== Proteins in conditioned medium of unprimed human placenta-derived mesenchymal stromal cells (1 to 144 of 6939) ==

Mesenchymal stromal cells isolated from human placenta were grown under standard oxygen without any cytokine, and the proteins they released into the culture medium were analysed. This conditioned medium, or secretome, is being explored as a cell-free therapy. It contains actively secreted proteins as well as material shed in extracellular vesicles or released from dying cells.

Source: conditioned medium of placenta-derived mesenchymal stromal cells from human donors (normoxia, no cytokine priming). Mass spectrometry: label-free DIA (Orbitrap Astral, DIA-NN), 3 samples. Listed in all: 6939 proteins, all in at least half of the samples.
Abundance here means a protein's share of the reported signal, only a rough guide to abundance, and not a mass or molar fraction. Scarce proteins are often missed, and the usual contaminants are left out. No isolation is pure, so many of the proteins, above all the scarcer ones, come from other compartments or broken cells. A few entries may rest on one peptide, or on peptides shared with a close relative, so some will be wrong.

{"Rank": 1, "Symbol": "TIMP1", "Description": "Metalloproteinase inhibitor 1", "Abundance (%)": 4.2, "Seen in": "3/3", "Annotated in": "secreted"}
{"Rank": 2, "Symbol": "FN1", "Description": "Fibronectin", "Abundance (%)": 3.7, "Seen in": "3/3", "Annotated in": "secreted and extracellular space"}
{"Rank": 3, "Symbol": "VIM", "Description": "Vimentin", "Abundance (%)": 3.3, "Seen in": "3/3", "Annotated in": "cytoplasm and cytoskeleton"}
{"Rank": 4, "Symbol": "ACTB", "Description": "Actin, cytoplasmic 1", "Abundance (%)": 2.5, "Seen in": "3/3", "Annotated in": "cytoplasm and cytoskeleton"}
{"Rank": 5, "Symbol": "IGFBP7", "Description": "Insulin-like growth factor-binding protein 7", "Abundance (%)": 1.8, "Seen in": "3/3", "Annotated in": "secreted"}
{"Rank": 6, "Symbol": "TGFBI", "Description": "Transforming growth factor-beta-induced protein ig-h3", "Abundance (%)": 1.5, "Seen in": "3/3", "Annotated in": "secreted and extracellular space"}
{"Rank": 7, "Symbol": "COL6A1", "Description": "Collagen alpha-1(VI) chain", "Abundance (%)": 1.4, "Seen in": "3/3", "Annotated in": "secreted and extracellular space"}
{"Rank": 8, "Symbol": "COL1A1", "Description": "Collagen alpha-1(I) chain", "Abundance (%)": 1.2, "Seen in": "3/3", "Annotated in": "secreted and extracellular space"}
{"Rank": 9, "Symbol": "SPARC", "Description": "SPARC", "Abundance (%)": 1.1, "Seen in": "3/3", "Annotated in": "secreted and extracellular space"}
{"Rank": 10, "Symbol": "COL1A2", "Description": "Collagen alpha-2(I) chain", "Abundance (%)": 1, "Seen in": "3/3", "Annotated in": "secreted and extracellular space"}
{"Rank": 11, "Symbol": "H2BC14", "Description": "Histone H2B type 1-M", "Abundance (%)": 0.96, "Seen in": "3/3", "Annotated in": "nucleus and chromosome"}
{"Rank": 12, "Symbol": "DCN", "Description": "Decorin", "Abundance (%)": 0.93, "Seen in": "3/3", "Annotated in": "secreted and extracellular space"}
{"Rank": 13, "Symbol": "SERPINE1", "Description": "Plasminogen activator inhibitor 1", "Abundance (%)": 0.88, "Seen in": "3/3", "Annotated in": "secreted"}
{"Rank": 14, "Symbol": "THBS1", "Description": "Thrombospondin-1", "Abundance (%)": 0.87, "Seen in": "3/3", "Annotated in": "secreted and cell surface"}
{"Rank": 15, "Symbol": "IGFBP5", "Description": "Insulin-like growth factor-binding protein 5", "Abundance (%)": 0.84, "Seen in": "3/3", "Annotated in": "secreted and cytoplasm"}
{"Rank": 16, "Symbol": "LGALS1", "Description": "Galectin-1", "Abundance (%)": 0.8, "Seen in": "3/3", "Annotated in": "secreted and extracellular space"}
{"Rank": 17, "Symbol": "COL3A1", "Description": "Collagen alpha-1(III) chain", "Abundance (%)": 0.73, "Seen in": "3/3", "Annotated in": "secreted and extracellular space"}
{"Rank": 18, "Symbol": "FSTL1", "Description": "Follistatin-related protein 1", "Abundance (%)": 0.7, "Seen in": "3/3", "Annotated in": "secreted"}
{"Rank": 19, "Symbol": "LUM", "Description": "Lumican", "Abundance (%)": 0.69, "Seen in": "3/3", "Annotated in": "secreted and extracellular space"}
{"Rank": 20, "Symbol": "ANXA2", "Description": "Annexin A2", "Abundance (%)": 0.68, "Seen in": "3/3", "Annotated in": "secreted and extracellular space"}
{"Rank": 21, "Symbol": "B2M", "Description": "Beta-2-microglobulin", "Abundance (%)": 0.66, "Seen in": "3/3", "Annotated in": "secreted and cell surface"}
{"Rank": 22, "Symbol": "PFN1", "Description": "Profilin-1", "Abundance (%)": 0.66, "Seen in": "3/3", "Annotated in": "cytoplasm and cytoskeleton"}
{"Rank": 23, "Symbol": "ENO1", "Description": "Alpha-enolase", "Abundance (%)": 0.63, "Seen in": "3/3", "Annotated in": "cytoplasm and cell membrane"}
{"Rank": 24, "Symbol": "YWHAE", "Description": "14-3-3 protein epsilon", "Abundance (%)": 0.6, "Seen in": "3/3", "Annotated in": "nucleus and cytoplasm"}
{"Rank": 25, "Symbol": "H2AC21", "Description": "Histone H2A type 2-B", "Abundance (%)": 0.57, "Seen in": "3/3", "Annotated in": "nucleus and chromosome"}
{"Rank": 26, "Symbol": "RPL4", "Description": "Large ribosomal subunit protein uL4", "Abundance (%)": 0.53, "Seen in": "3/3", "Annotated in": "cytoplasm"}
{"Rank": 27, "Symbol": "MMP2", "Description": "72 kDa type IV collagenase", "Abundance (%)": 0.52, "Seen in": "3/3", "Annotated in": "secreted and extracellular space"}
{"Rank": 28, "Symbol": "CD44", "Description": "CD44 antigen", "Abundance (%)": 0.5, "Seen in": "3/3", "Annotated in": "cell membrane and cell projection"}
{"Rank": 29, "Symbol": "GAPDH", "Description": "Glyceraldehyde-3-phosphate dehydrogenase", "Abundance (%)": 0.49, "Seen in": "3/3", "Annotated in": "cytoplasm and cytosol"}
{"Rank": 30, "Symbol": "PTX3", "Description": "Pentraxin-related protein PTX3", "Abundance (%)": 0.49, "Seen in": "3/3", "Annotated in": "secreted"}
{"Rank": 31, "Symbol": "POSTN", "Description": "Periostin", "Abundance (%)": 0.49, "Seen in": "3/3", "Annotated in": "Golgi and secreted"}
{"Rank": 32, "Symbol": "LDHA", "Description": "L-lactate dehydrogenase A chain", "Abundance (%)": 0.47, "Seen in": "3/3", "Annotated in": "cytoplasm"}
{"Rank": 33, "Symbol": "COL6A2", "Description": "Collagen alpha-2(VI) chain", "Abundance (%)": 0.47, "Seen in": "3/3", "Annotated in": "secreted and extracellular space"}
{"Rank": 34, "Symbol": "QSOX1", "Description": "Sulfhydryl oxidase 1", "Abundance (%)": 0.46, "Seen in": "3/3", "Annotated in": "Golgi and secreted"}
{"Rank": 35, "Symbol": "COL6A3", "Description": "Collagen alpha-3(VI) chain", "Abundance (%)": 0.45, "Seen in": "3/3", "Annotated in": "secreted and extracellular space"}
{"Rank": 36, "Symbol": "CXCL1", "Description": "Growth-regulated alpha protein", "Abundance (%)": 0.45, "Seen in": "3/3", "Annotated in": "secreted"}
{"Rank": 37, "Symbol": "SERPINE2", "Description": "Glia-derived nexin", "Abundance (%)": 0.44, "Seen in": "3/3", "Annotated in": "secreted and extracellular space"}
{"Rank": 38, "Symbol": "SPON2", "Description": "Spondin-2", "Abundance (%)": 0.43, "Seen in": "3/3", "Annotated in": "secreted and extracellular space"}
{"Rank": 39, "Symbol": "RPS27A", "Description": "Ubiquitin-ribosomal protein eS31 fusion protein", "Abundance (%)": 0.43, "Seen in": "3/3", "Annotated in": "cytoplasm and nucleus"}
{"Rank": 40, "Symbol": "TIMP2", "Description": "Metalloproteinase inhibitor 2", "Abundance (%)": 0.42, "Seen in": "3/3", "Annotated in": "secreted"}
{"Rank": 41, "Symbol": "CXCL6", "Description": "C-X-C motif chemokine 6", "Abundance (%)": 0.4, "Seen in": "3/3", "Annotated in": "secreted"}
{"Rank": 42, "Symbol": "H4C1", "Description": "Histone H4", "Abundance (%)": 0.39, "Seen in": "3/3", "Annotated in": "nucleus and chromosome"}
{"Rank": 43, "Symbol": "TUBB6", "Description": "Tubulin beta-6 chain", "Abundance (%)": 0.39, "Seen in": "3/3", "Annotated in": "cytoplasm and cytoskeleton"}
{"Rank": 44, "Symbol": "PPIA", "Description": "Peptidyl-prolyl cis-trans isomerase A", "Abundance (%)": 0.39, "Seen in": "3/3", "Annotated in": "cytoplasm and secreted"}
{"Rank": 45, "Symbol": "S100A6", "Description": "Protein S100-A6", "Abundance (%)": 0.38, "Seen in": "3/3", "Annotated in": "nucleus and cytoplasm"}
{"Rank": 46, "Symbol": "PKM", "Description": "Pyruvate kinase PKM", "Abundance (%)": 0.37, "Seen in": "3/3", "Annotated in": "cytoplasm and nucleus"}
{"Rank": 47, "Symbol": "ACTN4", "Description": "Alpha-actinin-4", "Abundance (%)": 0.35, "Seen in": "3/3", "Annotated in": "nucleus and cytoplasm"}
{"Rank": 48, "Symbol": "EEF1A1", "Description": "Elongation factor 1-alpha 1", "Abundance (%)": 0.35, "Seen in": "3/3", "Annotated in": "cytoplasm and nucleus"}
{"Rank": 49, "Symbol": "HSPA5", "Description": "Endoplasmic reticulum chaperone BiP", "Abundance (%)": 0.32, "Seen in": "3/3", "Annotated in": "endoplasmic reticulum and melanosome"}
{"Rank": 50, "Symbol": "MSN", "Description": "Moesin", "Abundance (%)": 0.32, "Seen in": "3/3", "Annotated in": "cell membrane and cytoplasm"}
{"Rank": 51, "Symbol": "UCHL1", "Description": "Ubiquitin carboxyl-terminal hydrolase isozyme L1", "Abundance (%)": 0.31, "Seen in": "3/3", "Annotated in": "cytoplasm and endoplasmic reticulum"}
{"Rank": 52, "Symbol": "LGALS3BP", "Description": "Galectin-3-binding protein", "Abundance (%)": 0.31, "Seen in": "3/3", "Annotated in": "secreted and extracellular space"}
{"Rank": 53, "Symbol": "MMP11", "Description": "Stromelysin-3", "Abundance (%)": 0.31, "Seen in": "3/3", "Annotated in": "secreted and extracellular space"}
{"Rank": 54, "Symbol": "TUBA1C", "Description": "Tubulin alpha-1C chain", "Abundance (%)": 0.3, "Seen in": "3/3", "Annotated in": "cytoplasm and cytoskeleton"}
{"Rank": 55, "Symbol": "ALDOA", "Description": "Fructose-bisphosphate aldolase A", "Abundance (%)": 0.3, "Seen in": "3/3", "Annotated in": "cytoplasm and myofibril"}
{"Rank": 56, "Symbol": "MIF", "Description": "Macrophage migration inhibitory factor", "Abundance (%)": 0.3, "Seen in": "3/3", "Annotated in": "secreted and cytoplasm"}
{"Rank": 57, "Symbol": "YWHAZ", "Description": "14-3-3 protein zeta/delta", "Abundance (%)": 0.3, "Seen in": "3/3", "Annotated in": "cytoplasm and melanosome"}
{"Rank": 58, "Symbol": "TXN", "Description": "Thioredoxin", "Abundance (%)": 0.3, "Seen in": "3/3", "Annotated in": "nucleus and cytoplasm"}
{"Rank": 59, "Symbol": "PRDX2", "Description": "Peroxiredoxin-2", "Abundance (%)": 0.3, "Seen in": "3/3", "Annotated in": "cytoplasm"}
{"Rank": 60, "Symbol": "CTHRC1", "Description": "Collagen triple helix repeat-containing protein 1", "Abundance (%)": 0.29, "Seen in": "3/3", "Annotated in": "secreted and extracellular space"}
{"Rank": 61, "Symbol": "PRDX1", "Description": "Peroxiredoxin-1", "Abundance (%)": 0.28, "Seen in": "3/3", "Annotated in": "cytoplasm and melanosome"}
{"Rank": 62, "Symbol": "ACTG1", "Description": "Actin, cytoplasmic 2", "Abundance (%)": 0.28, "Seen in": "3/3", "Annotated in": "cytoplasm and cytoskeleton"}
{"Rank": 63, "Symbol": "NME1", "Description": "Nucleoside diphosphate kinase A", "Abundance (%)": 0.27, "Seen in": "3/3", "Annotated in": "cytoplasm and nucleus"}
{"Rank": 64, "Symbol": "CFL1", "Description": "Cofilin-1", "Abundance (%)": 0.26, "Seen in": "3/3", "Annotated in": "nucleus and cytoplasm"}
{"Rank": 65, "Symbol": "FBN1", "Description": "Fibrillin-1", "Abundance (%)": 0.26, "Seen in": "3/3", "Annotated in": "secreted and extracellular space"}
{"Rank": 66, "Symbol": "TUBA4A", "Description": "Tubulin alpha-4A chain", "Abundance (%)": 0.26, "Seen in": "3/3", "Annotated in": "cytoplasm and cytoskeleton"}
{"Rank": 67, "Symbol": "HSP90AA1", "Description": "Heat shock protein HSP 90-alpha", "Abundance (%)": 0.25, "Seen in": "3/3", "Annotated in": "nucleus and cytoplasm"}
{"Rank": 68, "Symbol": "TMSB10", "Description": "Thymosin beta-10", "Abundance (%)": 0.25, "Seen in": "3/3", "Annotated in": "cytoplasm and cytoskeleton"}
{"Rank": 69, "Symbol": "TMSB4X", "Description": "Thymosin beta-4", "Abundance (%)": 0.24, "Seen in": "3/3", "Annotated in": "cytoplasm and cytoskeleton"}
{"Rank": 70, "Symbol": "TPI1", "Description": "Triosephosphate isomerase", "Abundance (%)": 0.23, "Seen in": "3/3", "Annotated in": "cytoplasm"}
{"Rank": 71, "Symbol": "CALM1/CALM2/CALM3", "Description": "Calmodulin-1", "Abundance (%)": 0.23, "Seen in": "3/3", "Annotated in": "cytoplasm and cytoskeleton"}
{"Rank": 72, "Symbol": "P4HB", "Description": "Protein disulfide-isomerase", "Abundance (%)": 0.23, "Seen in": "3/3", "Annotated in": "endoplasmic reticulum and melanosome"}
{"Rank": 73, "Symbol": "TPM4", "Description": "Tropomyosin alpha-4 chain", "Abundance (%)": 0.22, "Seen in": "3/3", "Annotated in": "cytoplasm and cytoskeleton"}
{"Rank": 74, "Symbol": "C3", "Description": "Complement C3", "Abundance (%)": 0.22, "Seen in": "3/3", "Annotated in": "secreted and cell surface"}
{"Rank": 75, "Symbol": "PCOLCE", "Description": "Procollagen C-endopeptidase enhancer 1", "Abundance (%)": 0.22, "Seen in": "3/3", "Annotated in": "secreted"}
{"Rank": 76, "Symbol": "KRT8", "Description": "Keratin, type II cytoskeletal 8", "Abundance (%)": 0.22, "Seen in": "3/3", "Annotated in": "cytoplasm and nucleus"}
{"Rank": 77, "Symbol": "TAGLN", "Description": "Transgelin", "Abundance (%)": 0.22, "Seen in": "3/3", "Annotated in": "cytoplasm"}
{"Rank": 78, "Symbol": "CST3", "Description": "Cystatin-C", "Abundance (%)": 0.21, "Seen in": "3/3", "Annotated in": "secreted"}
{"Rank": 79, "Symbol": "H2AX", "Description": "Histone H2AX", "Abundance (%)": 0.21, "Seen in": "3/3", "Annotated in": "nucleus and chromosome"}
{"Rank": 80, "Symbol": "TRAP1", "Description": "Heat shock protein 75 kDa, mitochondrial", "Abundance (%)": 0.21, "Seen in": "3/3", "Annotated in": "mitochondrion"}
{"Rank": 81, "Symbol": "LDHB", "Description": "L-lactate dehydrogenase B chain", "Abundance (%)": 0.21, "Seen in": "3/3", "Annotated in": "cytoplasm and mitochondrion"}
{"Rank": 82, "Symbol": "H2AC4/H2AC25/H2AC6", "Description": "Histone H2A type 1-B/E", "Abundance (%)": 0.2, "Seen in": "3/3", "Annotated in": "nucleus and chromosome"}
{"Rank": 83, "Symbol": "ANXA1", "Description": "Annexin A1", "Abundance (%)": 0.2, "Seen in": "3/3", "Annotated in": "nucleus and cytoplasm"}
{"Rank": 84, "Symbol": "MDH2", "Description": "Malate dehydrogenase, mitochondrial", "Abundance (%)": 0.2, "Seen in": "3/3", "Annotated in": "mitochondrion"}
{"Rank": 85, "Symbol": "IDH1", "Description": "Isocitrate dehydrogenase [NADP] cytoplasmic", "Abundance (%)": 0.2, "Seen in": "3/3", "Annotated in": "cytoplasm and cytosol"}
{"Rank": 86, "Symbol": "EEF2", "Description": "Elongation factor 2", "Abundance (%)": 0.19, "Seen in": "3/3", "Annotated in": "cytoplasm and nucleus"}
{"Rank": 87, "Symbol": "ACTG2", "Description": "Actin, gamma-enteric smooth muscle", "Abundance (%)": 0.19, "Seen in": "3/3", "Annotated in": "cytoplasm and cytoskeleton"}
{"Rank": 88, "Symbol": "S100A11", "Description": "Protein S100-A11", "Abundance (%)": 0.19, "Seen in": "3/3", "Annotated in": "cytoplasm and nucleus"}
{"Rank": 89, "Symbol": "VCAN", "Description": "Versican core protein", "Abundance (%)": 0.19, "Seen in": "3/3", "Annotated in": "secreted and extracellular space"}
{"Rank": 90, "Symbol": "CCL2", "Description": "C-C motif chemokine 2", "Abundance (%)": 0.19, "Seen in": "3/3", "Annotated in": "secreted"}
{"Rank": 91, "Symbol": "PPIB", "Description": "Peptidyl-prolyl cis-trans isomerase B", "Abundance (%)": 0.19, "Seen in": "3/3", "Annotated in": "virion and endoplasmic reticulum"}
{"Rank": 92, "Symbol": "HSPA8", "Description": "Heat shock cognate 71 kDa protein", "Abundance (%)": 0.19, "Seen in": "3/3", "Annotated in": "cytoplasm and melanosome"}
{"Rank": 93, "Symbol": "LOXL2", "Description": "Lysyl oxidase homolog 2", "Abundance (%)": 0.18, "Seen in": "3/3", "Annotated in": "secreted and extracellular space"}
{"Rank": 94, "Symbol": "CTSB", "Description": "Cathepsin B", "Abundance (%)": 0.18, "Seen in": "3/3", "Annotated in": "lysosome and melanosome"}
{"Rank": 95, "Symbol": "FBLN1", "Description": "Fibulin-1", "Abundance (%)": 0.18, "Seen in": "3/3", "Annotated in": "secreted and extracellular space"}
{"Rank": 96, "Symbol": "TUBB3", "Description": "Tubulin beta-3 chain", "Abundance (%)": 0.17, "Seen in": "3/3", "Annotated in": "cytoplasm and cytoskeleton"}
{"Rank": 97, "Symbol": "ANXA5", "Description": "Annexin A5", "Abundance (%)": 0.17, "Seen in": "3/3", "Annotated in": ""}
{"Rank": 98, "Symbol": "TAGLN2", "Description": "Transgelin-2", "Abundance (%)": 0.17, "Seen in": "3/3", "Annotated in": ""}
{"Rank": 99, "Symbol": "IGFBP3", "Description": "Insulin-like growth factor-binding protein 3", "Abundance (%)": 0.17, "Seen in": "3/3", "Annotated in": "secreted and nucleus"}
{"Rank": 100, "Symbol": "MYL6", "Description": "Myosin light polypeptide 6", "Abundance (%)": 0.17, "Seen in": "3/3", "Annotated in": ""}
{"Rank": 101, "Symbol": "H3-7", "Description": "Histone H3-7", "Abundance (%)": 0.17, "Seen in": "3/3", "Annotated in": "nucleus and chromosome"}
{"Rank": 102, "Symbol": "PLOD2", "Description": "Procollagen-lysine,2-oxoglutarate 5-dioxygenase 2", "Abundance (%)": 0.17, "Seen in": "3/3", "Annotated in": "rough endoplasmic reticulum membrane"}
{"Rank": 103, "Symbol": "CXCL8", "Description": "Interleukin-8", "Abundance (%)": 0.17, "Seen in": "3/3", "Annotated in": "secreted"}
{"Rank": 104, "Symbol": "PXDN", "Description": "Peroxidasin homolog", "Abundance (%)": 0.16, "Seen in": "3/3", "Annotated in": "secreted and extracellular space"}
{"Rank": 105, "Symbol": "KRT18", "Description": "Keratin, type I cytoskeletal 18", "Abundance (%)": 0.16, "Seen in": "3/3", "Annotated in": "nucleus and cytoplasm"}
{"Rank": 106, "Symbol": "STC2", "Description": "Stanniocalcin-2", "Abundance (%)": 0.16, "Seen in": "3/3", "Annotated in": "secreted"}
{"Rank": 107, "Symbol": "BGN", "Description": "Biglycan", "Abundance (%)": 0.16, "Seen in": "3/3", "Annotated in": "secreted and extracellular space"}
{"Rank": 108, "Symbol": "TUBA4B", "Description": "Tubulin-like protein alpha-4B", "Abundance (%)": 0.15, "Seen in": "2/3", "Annotated in": "cytoplasm and cytoskeleton"}
{"Rank": 109, "Symbol": "C1S", "Description": "Complement C1s subcomponent", "Abundance (%)": 0.15, "Seen in": "3/3", "Annotated in": "secreted and cell surface"}
{"Rank": 110, "Symbol": "A1BG", "Description": "Alpha-1B-glycoprotein", "Abundance (%)": 0.15, "Seen in": "3/3", "Annotated in": "secreted"}
{"Rank": 111, "Symbol": "NID2", "Description": "Nidogen-2", "Abundance (%)": 0.15, "Seen in": "3/3", "Annotated in": "secreted and extracellular space"}
{"Rank": 112, "Symbol": "PGAM1", "Description": "Phosphoglycerate mutase 1", "Abundance (%)": 0.14, "Seen in": "3/3", "Annotated in": ""}
{"Rank": 113, "Symbol": "FLNC", "Description": "Filamin-C", "Abundance (%)": 0.14, "Seen in": "3/3", "Annotated in": "cytoplasm and membrane"}
{"Rank": 114, "Symbol": "PLAT", "Description": "Tissue-type plasminogen activator", "Abundance (%)": 0.14, "Seen in": "3/3", "Annotated in": "secreted and extracellular space"}
{"Rank": 115, "Symbol": "ITGB1", "Description": "Integrin beta-1", "Abundance (%)": 0.14, "Seen in": "3/3", "Annotated in": "cell membrane and cell projection"}
{"Rank": 116, "Symbol": "SERPINF1", "Description": "Pigment epithelium-derived factor", "Abundance (%)": 0.14, "Seen in": "3/3", "Annotated in": "secreted and melanosome"}
{"Rank": 117, "Symbol": "EIF5A", "Description": "Eukaryotic translation initiation factor 5A-1", "Abundance (%)": 0.14, "Seen in": "3/3", "Annotated in": "cytoplasm and nucleus"}
{"Rank": 118, "Symbol": "HSPG2", "Description": "Basement membrane-specific heparan sulfate proteoglycan core protein", "Abundance (%)": 0.13, "Seen in": "3/3", "Annotated in": "secreted and extracellular space"}
{"Rank": 119, "Symbol": "TUBB", "Description": "Tubulin beta chain", "Abundance (%)": 0.13, "Seen in": "3/3", "Annotated in": "cytoplasm and cytoskeleton"}
{"Rank": 120, "Symbol": "HSP90AB1", "Description": "Heat shock protein HSP 90-beta", "Abundance (%)": 0.13, "Seen in": "3/3", "Annotated in": "cytoplasm and melanosome"}
{"Rank": 121, "Symbol": "TGM2", "Description": "Protein-glutamine gamma-glutamyltransferase 2", "Abundance (%)": 0.13, "Seen in": "3/3", "Annotated in": "cytoplasm and cytosol"}
{"Rank": 122, "Symbol": "SPOCK1", "Description": "Testican-1", "Abundance (%)": 0.13, "Seen in": "3/3", "Annotated in": "secreted and extracellular space"}
{"Rank": 123, "Symbol": "IL6", "Description": "Interleukin-6", "Abundance (%)": 0.13, "Seen in": "3/3", "Annotated in": "secreted"}
{"Rank": 124, "Symbol": "C1R", "Description": "Complement C1r subcomponent", "Abundance (%)": 0.13, "Seen in": "3/3", "Annotated in": "secreted and cell surface"}
{"Rank": 125, "Symbol": "RPLP2", "Description": "Large ribosomal subunit protein P2", "Abundance (%)": 0.13, "Seen in": "3/3", "Annotated in": ""}
{"Rank": 126, "Symbol": "YWHAQ", "Description": "14-3-3 protein theta", "Abundance (%)": 0.13, "Seen in": "3/3", "Annotated in": "cytoplasm"}
{"Rank": 127, "Symbol": "FKBP10", "Description": "Peptidyl-prolyl cis-trans isomerase FKBP10", "Abundance (%)": 0.13, "Seen in": "3/3", "Annotated in": "endoplasmic reticulum"}
{"Rank": 128, "Symbol": "COL5A1", "Description": "Collagen alpha-1(V) chain", "Abundance (%)": 0.13, "Seen in": "3/3", "Annotated in": "secreted and extracellular space"}
{"Rank": 129, "Symbol": "CALR", "Description": "Calreticulin", "Abundance (%)": 0.12, "Seen in": "3/3", "Annotated in": "endoplasmic reticulum and cytoplasm"}
{"Rank": 130, "Symbol": "MMP1", "Description": "Interstitial collagenase", "Abundance (%)": 0.12, "Seen in": "3/3", "Annotated in": "secreted and extracellular space"}
{"Rank": 131, "Symbol": "COL12A1", "Description": "Collagen alpha-1(XII) chain", "Abundance (%)": 0.12, "Seen in": "3/3", "Annotated in": "secreted and extracellular space"}
{"Rank": 132, "Symbol": "HSP90B1", "Description": "Endoplasmin", "Abundance (%)": 0.12, "Seen in": "3/3", "Annotated in": "endoplasmic reticulum and sarcoplasmic reticulum lumen"}
{"Rank": 133, "Symbol": "COL4A2", "Description": "Collagen alpha-2(IV) chain", "Abundance (%)": 0.12, "Seen in": "3/3", "Annotated in": "secreted and extracellular space"}
{"Rank": 134, "Symbol": "S100A10", "Description": "Protein S100-A10", "Abundance (%)": 0.12, "Seen in": "3/3", "Annotated in": ""}
{"Rank": 135, "Symbol": "CDH2", "Description": "Cadherin-2", "Abundance (%)": 0.12, "Seen in": "3/3", "Annotated in": "cell membrane and sarcolemma"}
{"Rank": 136, "Symbol": "FLNA", "Description": "Filamin-A", "Abundance (%)": 0.12, "Seen in": "3/3", "Annotated in": "cytoplasm and cell cortex"}
{"Rank": 137, "Symbol": "CLU", "Description": "Clusterin", "Abundance (%)": 0.12, "Seen in": "3/3", "Annotated in": "secreted and cytoplasm"}
{"Rank": 138, "Symbol": "MYH9", "Description": "Myosin-9", "Abundance (%)": 0.12, "Seen in": "3/3", "Annotated in": "cytoplasm and cytoskeleton"}
{"Rank": 139, "Symbol": "PDIA3", "Description": "Protein disulfide-isomerase A3", "Abundance (%)": 0.11, "Seen in": "3/3", "Annotated in": "endoplasmic reticulum and melanosome"}
{"Rank": 140, "Symbol": "NPM1", "Description": "Nucleophosmin", "Abundance (%)": 0.11, "Seen in": "3/3", "Annotated in": "nucleus and nucleolus"}
{"Rank": 141, "Symbol": "PGK1", "Description": "Phosphoglycerate kinase 1", "Abundance (%)": 0.11, "Seen in": "3/3", "Annotated in": "cytoplasm and cytosol"}
{"Rank": 142, "Symbol": "PRDX6", "Description": "Peroxiredoxin-6", "Abundance (%)": 0.11, "Seen in": "3/3", "Annotated in": "cytoplasm and lysosome"}
{"Rank": 143, "Symbol": "EEF1G", "Description": "Elongation factor 1-gamma", "Abundance (%)": 0.11, "Seen in": "3/3", "Annotated in": ""}
{"Rank": 144, "Symbol": "NME2", "Description": "Nucleoside diphosphate kinase B", "Abundance (%)": 0.11, "Seen in": "3/3", "Annotated in": "cytoplasm and cell projection"}

Extracellular matrix and secreted regulators dominate the top of the list: TIMP1, fibronectin, collagens I, III and VI, IGFBP7, TGFBI, SPARC, decorin and lumican. Vimentin, actin, glycolytic enzymes and histones also rank high, which points to intracellular material released from lysed cells or vesicles, so not every abundant protein here is actively secreted. Values are shares of the total protein signal, not absolute amounts.